## GLU2 4-hydroxy-7-methoxy-3-oxo-3,4-dihydro-2H-1,4-benzoxazin-2-yl glucoside beta-D-glucosidase 2, chloroplastic, Zea mays

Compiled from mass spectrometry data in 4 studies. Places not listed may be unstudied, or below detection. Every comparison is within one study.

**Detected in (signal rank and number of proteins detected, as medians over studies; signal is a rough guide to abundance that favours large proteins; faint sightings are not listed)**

- leaf; #43 of 1500 (1 study)
- leaf (Zea mays with Bipolaris maydis); #70 of 680 (1 study)
- callus; #740 of 1400 (1 study)

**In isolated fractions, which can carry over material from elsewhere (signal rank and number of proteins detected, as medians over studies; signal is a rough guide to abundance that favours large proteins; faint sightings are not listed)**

- leaf, depleted of abundant proteins; #44 of 2100 (1 study)

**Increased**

- callus induced from immature embryo (one month) vs immature embryo — callus induced in culture from immature zygotic embryos of maize Tuxpeño VS-535 vs immature zygotic embryos of maize Tuxpeño VS-535 — quantified only in Callus from immature (n=3)

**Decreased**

- drought (10 days) vs well-watered, in inbred B73 — RuBisCO-depleted leaf extracts of maize inbred B73 — 1.7x (n=3)
- PEG osmotic stress vs control in tolerant line — leaves of popcorn maize seedlings of the osmotic-tolerant inbred line 1824-2 — 2.5x (n=3)
- PEG osmotic stress vs control in sensitive line — leaves of popcorn maize seedlings of the osmotic-sensitive inbred line 1877-3 — 2.7x (n=3)